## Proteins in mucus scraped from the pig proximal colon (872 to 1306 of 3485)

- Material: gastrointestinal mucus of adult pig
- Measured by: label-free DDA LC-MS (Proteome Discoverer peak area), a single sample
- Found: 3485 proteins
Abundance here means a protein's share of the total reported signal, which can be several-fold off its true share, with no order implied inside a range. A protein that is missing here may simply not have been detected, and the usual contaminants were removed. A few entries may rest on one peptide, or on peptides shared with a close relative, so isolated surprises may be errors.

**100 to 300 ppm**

| Symbol | Name |
| --- | --- |
| ABCD3 | ATP binding cassette subfamily D member 3 |
| ACAT2 | Acetyl-CoA acetyltransferase 2 |
| ACOT7 | Acyl-CoA thioesterase 7 |
| ACSL5 | Acyl-CoA synthetase long chain family member 5 |
| ADH5 | Uncharacterized protein |
| AGK | Acylglycerol kinase |
| AP2A1 | AP-2 complex subunit alpha |
| ARL8A | ADP ribosylation factor like GTPase 8A |
| ARRB1 | Arrestin beta 1 |
| C19orf10 | Myeloid derived growth factor |
| CAB39 | Calcium-binding protein 39 |
| CAPN2 | Calpain-2 catalytic subunit |
| CCT5 | Chaperonin containing TCP1 subunit 5 |
| CD63 | CD63 molecule |
| CHMP2A | Charged multivesicular body protein 2A |
| CIB1 | Calcium and integrin binding 1 |
| CLIC4 | Chloride intracellular channel protein |
| CLINT1 | Clathrin interactor 1 |
| COPS3 | COP9 signalosome subunit 3 |
| CORO1B | Coronin |
| CPT2 | Carn_acyltransf domain-containing protein |
| CSE1L | Chromosome segregation 1 like |
| CSNK2B | Casein kinase II subunit beta |
| CTSW | Cathepsin W |
| CUTA | CutA divalent cation tolerance homolog |
| CYB5A | Cytochrome b5 |
| CYBB | NADPH oxidase 2 |
| CYP2J34 | Cytochrome P450 2J2 |
| DDX1 | DEAD-box helicase 1 |
| DDX21 | DEAD (Asp-Glu-Ala-Asp) box helicase 21 |
| DDX39A | DExD-box helicase 39A |
| DDX39B | Spliceosome RNA helicase DDX39B |
| DHRS7 | Uncharacterized protein |
| DYNC1I2 | WD_REPEATS_REGION domain-containing protein |
| EIF3M | Eukaryotic translation initiation factor 3 subunit M |
| EIF4A3 | Eukaryotic initiation factor 4A-III |
| EIF4E2 | Eukaryotic translation initiation factor 4E family member 2 |
| EIF5A | Uncharacterized protein |
| ELMO2 | Engulfment and cell motility 2 |
| ENPP3 | Ectonucleotide pyrophosphatase/phosphodiesterase 3 |
| EPRS | Bifunctional glutamate/proline--tRNA ligase |
| ERAP2 | Endoplasmic reticulum aminopeptidase 2 |
| ERMP1 | Endoplasmic reticulum metallopeptidase 1 |
| ETHE1 | ETHE1 persulfide dioxygenase |
| FAM120A | Family with sequence similarity 120A |
| FER1L6 | Fer-1 like family member 6 |
| FKBP4 | Uncharacterized protein |
| FKBP8 | Peptidylprolyl isomerase |
| FMC1-LUC7L2 | FMC1-LUC7L2 readthrough |
| FN1 | Fibronectin 1 |
| GALM | Galactose mutarotase |
| GALNT3 | Polypeptide N-acetylgalactosaminyltransferase |
| GMDS | GDP-mannose 4,6-dehydratase |
| GNAI1 | G protein subunit alpha i1 |
| GSDMB | Gasdermin B |
| HARS | Histidyl-tRNA synthetase |
| HMOX1 | Heme oxygenase 1 |
| IDH3B | Isocitrate dehydrogenase |
| ILF2 | Interleukin enhancer-binding factor 2 |
| ITGA2 | Integrin subunit alpha 2 |
| ITGB4 | Integrin subunit beta 4 |
| ITPK1 | Inositol 1,3,4-triphosphate 5/6 kinase |
| ITPR3 | Inositol 1,4,5-trisphosphate receptor type 3 |
| KDELR2 | KDEL endoplasmic reticulum protein retention receptor 2 |
| KTN1 | Kinectin 1 |
| LMF2 | Lipase maturation factor |
| LOC100523310 | GB1/RHD3-type G domain-containing protein |
| LONP1 | Uncharacterized protein |
| LSM4 | LSM4 homolog, U6 small nuclear RNA and mRNA degradation associated |
| LSS | Terpene cyclase/mutase family member |
| LYPD8 | Ly6/PLAUR domain-containing protein 8 preproprotein |
| M6PR | Cation-dependent mannose-6-phosphate receptor isoform 1 |
| MAN2A1 | Alpha-mannosidase |
| MOB1A | MOB kinase activator 1A |
| MPC2 | Mitochondrial pyruvate carrier |
| MT-CO1 | Cytochrome c oxidase subunit 1 |
| NAP1L4 | Nucleosome assembly protein 1-like 4 |
| NDUFAB1 | NADH:ubiquinone oxidoreductase subunit AB1 |
| NDUFV3 | Uncharacterized protein |
| NIBAN2 | Niban apoptosis regulator 2 |
| NT5DC1 | 5'-nucleotidase domain containing 1 |
| NUCB1 | Nucleobindin 1 |
| NUDT21 | Cleavage and polyadenylation specificity factor subunit 5 |
| PA2G4 | Proliferation-associated 2G4 |
| PABPC4 | Polyadenylate-binding protein |
| PARP1 | Poly [ADP-ribose] polymerase |
| PFKM | ATP-dependent 6-phosphofructokinase |
| PITPNA | Phosphatidylinositol transfer protein alpha |
| PKP2 | Plakophilin 2 |
| PLG | Plasminogen |
| PPP2CA | Serine/threonine-protein phosphatase 2A catalytic subunit alpha isoform |
| PRKCD | Protein kinase C delta type |
| PRMT1 | Protein arginine methyltransferase 1 |
| PRPF8 | Pre-mRNA processing factor 8 |
| PSEN1 | Presenilin |
| PSMB4 | Proteasome subunit beta |
| PSMC4 | Proteasome 26S subunit, ATPase 4 |
| PSMD6 | Proteasome 26S subunit, non-ATPase 6 |
| PSPC1 | Paraspeckle component 1 |
| PTMA | Prothymosin alpha |
| PTRH2 | Peptidyl-tRNA hydrolase 2 |
| PYGL | Uncharacterized protein |
| RAB13 | Uncharacterized protein |
| RBM12 | Uncharacterized protein |
| RBM14 | RNA binding motif protein 14 |
| RBMX | RNA binding motif protein X-linked |
| RHOA | Ras homolog family member A |
| RO60 | Ro60, Y RNA binding protein |
| RPS6KA1 | Ribosomal protein S6 kinase |
| RPS6KA3 | Ribosomal protein S6 kinase A3 |
| RTN3 | Reticulon |
| RTRAF | Uncharacterized protein |
| RUVBL1 | RuvB-like helicase |
| SARNP | SAP domain-containing ribonucleoprotein |
| SCIN | Adseverin |
| SDC1 | Syndecan 1 |
| SEC13 | SEC13 homolog, nuclear pore and COPII coat complex component |
| SEC23B | Protein transport protein SEC23 |
| SELENOT | Selenoprotein T |
| SEPTIN9 | Septin 9 |
| SLA-DMB | MHC class II, DM beta |
| SLC4A4 | Anion exchange protein |
| SNAP23 | Synaptosomal-associated protein |
| SND1 | Staphylococcal nuclease and tudor domain containing 1 |
| SNRPG | Small nuclear ribonucleoprotein G |
| SPAG8 | Sperm associated antigen 8 |
| SPPL2A | Signal peptide peptidase like 2A |
| SPTLC2 | Serine palmitoyltransferase long chain base subunit 2 |
| SSR3 | Signal sequence receptor subunit 3 |
| SSRP1 | FACT complex subunit SSRP1 |
| TAF15 | Uncharacterized protein |
| TBCA | Tubulin-specific chaperone A |
| TGFBI | Transforming growth factor-beta-induced protein ig-h3 |
| TIA1 | TIA1 cytotoxic granule associated RNA binding protein |
| TIAL1 | TIA1 cytotoxic granule associated RNA binding protein like 1 |
| TMED7 | Transmembrane emp24 domain-containing protein 7 |
| TOLLIP | Uncharacterized protein |
| TPP2 | Tripeptidyl peptidase 2 |
| TRA2B | Transformer 2 beta homolog |
| TSTD1 | Thiosulfate sulfurtransferase like domain containing 1 |
| UBE2V1 | Uncharacterized protein |
| UBE2V2 | Uncharacterized protein |
| UBQLN1 | Ubiquilin 1 |
| UGP2 | UTP--glucose-1-phosphate uridylyltransferase |
| USO1 | USO1 vesicle transport factor |
| VAPA | VAMP associated protein A |
| VAT1 | Synaptic vesicle membrane protein VAT-1 homolog |
| VEGFB | PDGF_2 domain-containing protein |
| VPS26A | VPS26, retromer complex component A |
| VPS4A | Uncharacterized protein |
| WARS | Tryptophan--tRNA ligase, cytoplasmic |
| XPO1 | Exportin 1 |

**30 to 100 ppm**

| Gene | Description |
| --- | --- |
| A0A287B9Z5 | Ferritin |
| A0A480RQR3 | Arylamine N-acetyltransferase 1 isoform b |
| A0A5G2QDY6 | Uncharacterized protein |
| A0A5G2QLM3 | Uncharacterized protein |
| ACP1 | Low molecular weight phosphotyrosine protein phosphatase |
| ACSF2 | Acyl-CoA synthetase family member 2 |
| ACSF3 | Acyl-CoA synthetase family member 3 |
| ACSS1 | Acetyl-coenzyme A synthetase 2-like, mitochondrial isoform 1 |
| AHCY | Adenosylhomocysteinase |
| AIMP1 | Aminoacyl tRNA synthetase complex interacting multifunctional protein 1 |
| AK2 | Adenylate kinase 2, mitochondrial |
| AKR1B1 | Aldo-keto reductase family 1 member B1 |
| AKR7A2 | Uncharacterized protein |
| AP1G1 | AP-1 complex subunit gamma-1 |
| AP2M1 | AP-2 complex subunit mu |
| AP3D1 | AP-3 complex subunit delta-1 isoform 3 |
| AP4M1 | AP-4 complex subunit mu-1 |
| APOE | Apolipoprotein E |
| ARFIP1 | ADP ribosylation factor interacting protein 1 |
| ARPC5 | Actin-related protein 2/3 complex subunit 5 |
| ASC | Apoptosis-associated speck-like protein containing a CARD |
| ASPH | Aspartate beta-hydroxylase |
| ASS1 | Argininosuccinate synthase 1 |
| ATAD3A | ATPase family AAA domain containing 3A |
| ATG3 | Autophagy-related protein 3 |
| ATP6V0D1 | ATPase H+ transporting V0 subunit d1 |
| ATP6V1E1 | ATPase H+ transporting V1 subunit E1 |
| ATP8B1 | ATPase phospholipid transporting 8B1 |
| BASP1 | Uncharacterized protein |
| BCAP31 | B cell receptor associated protein 31 |
| BDH1 | 3-hydroxybutyrate dehydrogenase 1 |
| BLMH | Bleomycin hydrolase |
| BMS1 | BMS1 ribosome biogenesis factor |
| C4A | Uncharacterized protein |
| C9 | MACPF domain-containing protein |
| CA12 | Carbonic anhydrase 12 |
| CALU | Calumenin |
| CAPZA2 | F-actin-capping protein subunit alpha-2 |
| CASD1 | CAS1 domain containing 1 |
| CAT | Catalase |
| CCT7 | T-complex protein 1 subunit eta |
| CD151 | CD151 molecule (Raph blood group) |
| CD44 | CD44 molecule (Indian blood group) |
| CD68 | Macrosialin isoform A |
| CDC37 | Cell division cycle 37 |
| CDK2 | Cyclin dependent kinase 2 |
| CELA1 | Chymotrypsin-like elastase family member 1 |
| CEP192 | Centrosomal protein 192 |
| CFB | Complement factor B |
| CHD4 | Uncharacterized protein |
| CHMP3 | Uncharacterized protein |
| CISD2 | CDGSH iron sulfur domain 2 |
| CLCA4 | Chloride channel accessory 4 |
| CLDN3 | Uncharacterized protein |
| CNP | 2',3'-cyclic-nucleotide 3'-phosphodiesterase |
| CNPY2 | Saposin B-type domain-containing protein |
| COPE | Coatomer subunit epsilon |
| CORO1C | Coronin |
| COX7A2L | Cytochrome c oxidase subunit 7A2 like |
| CPA1 | Carboxypeptidase A1 |
| CSDE1 | Cold shock domain containing E1 |
| DCPS | m7GpppX diphosphatase |
| DDX19B | DEAD-box helicase 19B |
| DHX15 | Pre-mRNA-splicing factor ATP-dependent RNA helicase DHX15 |
| DPYSL3 | Dihydropyrimidinase like 3 |
| ECI2 | Enoyl-CoA delta isomerase 2 |
| EFTUD2 | Elongation factor Tu GTP binding domain containing 2 |
| EIF3E | Eukaryotic translation initiation factor 3 subunit E |
| EIF3H | Eukaryotic translation initiation factor 3 subunit H |
| EIF3L | Eukaryotic translation initiation factor 3 subunit L |
| EIF5 | Uncharacterized protein |
| ELOC | Elongin C |
| EMC1 | ER membrane protein complex subunit 1 |
| ENPEP | Glutamyl aminopeptidase |
| ERGIC1 | Endoplasmic reticulum-golgi intermediate compartment 1 |
| F11R | Uncharacterized protein |
| FABP3 | Fatty acid-binding protein, heart |
| FABP6 | Gastrotropin |
| FAM162A | Family with sequence similarity 162 member A |
| FAM3C | Family with sequence similarity 3 member C |
| FARP1 | FERM, ARH/RhoGEF and pleckstrin domain protein 1 |
| FBP2 | Uncharacterized protein |
| FERMT2 | Fermitin family member 2 |
| FERMT3 | Fermitin family member 3 |
| FKBP2 | Uncharacterized protein |
| FLII | FLII actin remodeling protein |
| FLNC | Filamin C |
| FOSL1 | FOS like 1, AP-1 transcription factor subunit |
| FSCN1 | Fascin |
| FUNDC1 | FUN14 domain containing 1 |
| G3BP2 | G3BP stress granule assembly factor 2 |
| GALE | UDP-glucose 4-epimerase |
| GALK2 | Galactokinase 2 |
| GALNT4 | Uncharacterized protein |
| GCN1 | GCN1 activator of EIF2AK4 |
| GFM1 | Elongation factor G, mitochondrial |
| GIGYF2 | GRB10 interacting GYF protein 2 |
| GNA13 | G protein subunit alpha 13 |
| Gne | Bifunctional UDP-N-acetylglucosamine 2-epimerase/N-acetylmannosamine kinase isoform X1 |
| GOLPH3 | Golgi phosphoprotein 3 |
| GPD1L | Glycerol-3-phosphate dehydrogenase |
| GSTM3 | Glutathione S-transferase |
| GSTO1 | Glutathione S-transferase omega-1 |
| GTPBP1 | GTP binding protein 1 |
| GUK1 | Guanylate kinase |
| GZMA | Granzyme A |
| HAGH | Uncharacterized protein |
| HDAC1 | Histone deacetylase 1 |
| HDAC2 | Histone deacetylase 2 |
| HMGCL | 3-hydroxy-3-methylglutaryl-CoA lyase |
| HMGCS2 | Hydroxymethylglutaryl-CoA synthase, mitochondrial |
| HMOX2 | Heme oxygenase 2 |
| HNRNPD | Heterogeneous nuclear ribonucleoprotein D |
| HNRNPDL | Heterogeneous nuclear ribonucleoprotein D like |
| HPCAL1 | Hippocalcin-like protein 1 |
| HSD17B10 | Hydroxysteroid 17-beta dehydrogenase 10 |
| IARS | Isoleucine--tRNA ligase, cytoplasmic |
| IDH3A | Isocitrate dehydrogenase |
| IDH3G | Isocitrate dehydrogenase |
| ILK | Integrin linked kinase |
| IPO4 | Importin 4 |
| ITGA5 | Integrin subunit alpha 5 |
| ITGAV | Integrin subunit alpha V |
| KIF13A | Kinesin family member 13A |
| LAMB3 | Laminin subunit beta 3 |
| LAMTOR3 | Late endosomal/lysosomal adaptor, MAPK and MTOR activator 3 |
| LARS | Leucyl-tRNA synthetase |
| LASP1 | LIM and SH3 domain protein 1 |
| LBR | Lamin-B receptor |
| LGALS3BP | Galectin 3 binding protein |
| LGALS9 | Galectin |
| LOC100153359 | Multidrug resistance-associated protein 4 |
| LOC100517129 | HSR domain-containing protein |
| LOC100518860 | Multidrug resistance-associated protein 4 |
| LOC100520329 | Amine oxidase |
| LOC110255360 | VLIG-type G domain-containing protein |
| LOC110255845 | Uncharacterized protein |
| LPP | LIM domain containing preferred translocation partner in lipoma |
| LRRC59 | Leucine rich repeat containing 59 |
| LSM3 | U6 snRNA-associated Sm-like protein LSm3 |
| LSP1 | Lymphocyte specific protein 1 |
| LYPLA2 | Lysophospholipase 2 |
| MAPRE2 | Microtubule associated protein RP/EB family member 2 |
| MFGE8 | Lactadherin |
| MGAM | Maltase-glucoamylase |
| MOGS | Mannosyl-oligosaccharide glucosidase |
| MPI | Uncharacterized protein |
| MRPS26 | 28S ribosomal protein S26, mitochondrial |
| MTX1 | Metaxin-1 |
| MTX2 | Metaxin-2 |
| MX2 | Interferon-induced GTP-binding protein Mx2 |
| MYO15B | Uncharacterized protein |
| MYO1B | Myosin IB |
| MYO1C | Myosin IC |
| MYO5B | Uncharacterized protein |
| MYO6 | Unconventional myosin-VI |
| MYOF | Myoferlin |
| NAALADL1 | N-acetylated alpha-linked acidic dipeptidase like 1 |
| NARS | Asparaginyl-tRNA synthetase |
| NAXE | NAD(P)H-hydrate epimerase |
| NDRG1 | N-myc downstream regulated 1 |
| NDUFB3 | NADH:ubiquinone oxidoreductase subunit B3 |
| NDUFB5 | NADH:ubiquinone oxidoreductase subunit B5 |
| NDUFS7 | Uncharacterized protein |
| NHP2 | Ribonucloprotein |
| NOP58 | NOP58 ribonucleoprotein |
| NOX1 | NADPH oxidase 1 |
| NPC1 | NPC intracellular cholesterol transporter 1 |
| NPTN | Neuroplastin |
| NSDHL | NAD(P) dependent steroid dehydrogenase-like |
| NUB1 | Negative regulator of ubiquitin like proteins 1 |
| OLA1 | Obg like ATPase 1 |
| OPA1 | OPA1 mitochondrial dynamin like GTPase |
| ORM1 | Alpha-1-acid glycoprotein |
| OXA1L | OXA1L mitochondrial inner membrane protein |
| P12067 | Lysozyme C-1 |
| PAFAH1B2 | Platelet activating factor acetylhydrolase 1b catalytic subunit 2 |
| PCCB | Propionyl-CoA carboxylase beta chain, mitochondrial |
| PCYOX1 | Prenylcysteine oxidase 1 |
| PEPD | Peptidase D |
| PFDN1 | Prefoldin subunit 1 |
| PGLS | 6-phosphogluconolactonase |
| PGLYRP1 | Peptidoglycan-recognition protein |
| PGM1 | Phosphoglucomutase 1 |
| PHPT1 | 14 kDa phosphohistidine phosphatase |
| PICALM | Phosphatidylinositol binding clathrin assembly protein |
| PKIB | cAMP-dependent protein kinase inhibitor |
| PLEKHO2 | Uncharacterized protein |
| PNLIPRP2 | Triacylglycerol lipase |
| PPM1G | Protein phosphatase, Mg2+/Mn2+ dependent 1G |
| PPP2R5C | Serine/threonine-protein phosphatase 2A 56 kDa regulatory subunit |
| PPP6C | Serine/threonine-protein phosphatase |
| PREP | Prolyl endopeptidase |
| PRPF6 | Pre-mRNA processing factor 6 |
| PSMA3 | Proteasome subunit alpha 3 |
| PSMA6 | Uncharacterized protein |
| PSMA7 | Proteasome subunit alpha type |
| PSMA8 | Proteasome subunit alpha type |
| PSMC1 | 26S protease regulatory subunit 4 |
| PSMD12 | 26S proteasome non-ATPase regulatory subunit 12 |
| PSMD3 | Proteasome 26S subunit, non-ATPase 3 |
| PTPA | Serine/threonine-protein phosphatase 2A activator |
| PTPRA | Receptor-type tyrosine-protein phosphatase alpha |
| RAB5A | Ras-related protein Rab-5A |
| RAB9A | RAB9A, member RAS oncogene family |
| RALB | RAS like proto-oncogene B |
| RBM25 | RNA binding motif protein 25 |
| RBM8A | RNA-binding protein 8A |
| RBP4 | Retinol-binding protein |
| RDH11 | Uncharacterized protein |
| RIDA | 2-iminobutanoate/2-iminopropanoate deaminase |
| RNH1 | Ribonuclease inhibitor |
| RPL34 | Large ribosomal subunit protein eL34 |
| RPL39 | Uncharacterized protein |
| RPS27L | 40S ribosomal protein S27 |
| RRAS | RAS related |
| S100A8 | Protein S100 |
| SACM1L | Phosphatidylinositide phosphatase SAC1 isoform 1 |
| SAMM50 | SAMM50 sorting and assembly machinery component |
| SARS | Serine--tRNA ligase, cytoplasmic isoform a |
| SCAF4 | SR-related CTD associated factor 4 |
| SCFD1 | Sec1 family domain containing 1 |
| SDF4 | Stromal cell derived factor 4 |
| SEC11C | Signal peptidase complex catalytic subunit SEC11 |
| SEC23A | Protein transport protein SEC23 |
| SEPTIN6 | Septin 6 |
| SEPTIN8 | Septin 8 |
| SERBP1 | Plasminogen activator inhibitor 1 RNA-binding protein isoform 1 |
| SERPINH1 | SERPIN domain-containing protein |
| SF3A1 | Splicing factor 3a subunit 1 |
| SFXN1 | Sideroflexin-1 |
| SLC12A2 | Solute carrier family 12 member 2 |
| SLC1A5 | Amino acid transporter |
| SLC25A24 | Uncharacterized protein |
| SLC30A7 | Uncharacterized protein |
| SLC5A10 | Phosphoribosyl pyrophosphate synthase-associated protein 2 isoform 1 |
| SMAP1 | Small ArfGAP 1 |
| SMARCC2 | SWI/SNF related, matrix associated, actin dependent regulator of chromatin subfamily c member 2 |
| SMC3 | Structural maintenance of chromosomes protein |
| SNRNP200 | Small nuclear ribonucleoprotein U5 subunit 200 |
| SNRPA1 | Small nuclear ribonucleoprotein polypeptide A' |
| SNRPB | Small nuclear ribonucleoprotein-associated protein |
| SPCS1 | Signal peptidase complex subunit 1 |
| SPCS2 | Signal peptidase complex subunit 2 |
| SPR | Sepiapterin reductase |
| SPTB | Spectrin beta, erythrocytic |
| SPTBN2 | Spectrin beta chain, non-erythrocytic 2 isoform X2 |
| STIM1 | Stromal interaction molecule 1 |
| STK24 | Serine/threonine kinase 24 |
| STK26 | Uncharacterized protein |
| STK4 | Serine/threonine kinase 4 |
| STRAP | Serine/threonine kinase receptor associated protein |
| STX12 | Uncharacterized protein |
| STX7 | Syntaxin 7 |
| SURF1 | SURF1-like protein |
| SYNGR2 | Synaptogyrin |
| TAP2 | Uncharacterized protein |
| TFRC | Transferrin receptor protein 1 |
| THBS1 | Uncharacterized protein |
| THY1 | Thy-1 cell surface antigen |
| TIPRL | TOR signaling pathway regulator |
| TLN2 | Talin 2 |
| TMED4 | Transmembrane p24 trafficking protein 4 |
| TMEM214 | Transmembrane protein 214 |
| TNFRSF6 | FAS-associated death domain protein |
| TOMM22 | Uncharacterized protein |
| TTLL12 | Tubulin tyrosine ligase like 12 |
| TWF2 | Twinfilin actin binding protein 2 |
| UBE2D3 | Ubiquitin-conjugating enzyme E2 D3 isoform 1 |
| UBQLN2 | Ubiquilin 2 |
| UCHL3 | Ubiquitin carboxyl-terminal hydrolase |
| UFL1 | Uncharacterized protein |
| UFM1 | Ubiquitin-fold modifier 1 |
| UGT2A3 | UDP-glucuronosyltransferase |
| USP14 | Ubiquitin specific peptidase 14 |
| USP9X | Putative ubiquitin carboxyl-terminal hydrolase FAF-X isoform 4 |
| VBP1 | Prefoldin subunit 3 |
| VPS25 | Vacuolar protein sorting 25 homolog |
| VPS29 | VPS29 retromer complex component |
| VWA8 | von Willebrand factor A domain containing 8 |
| XPNPEP1 | X-prolyl aminopeptidase (Aminopeptidase P) 1, soluble |
| YARS | Tyrosine--tRNA ligase |
| YBX1 | Y-box binding protein 1 |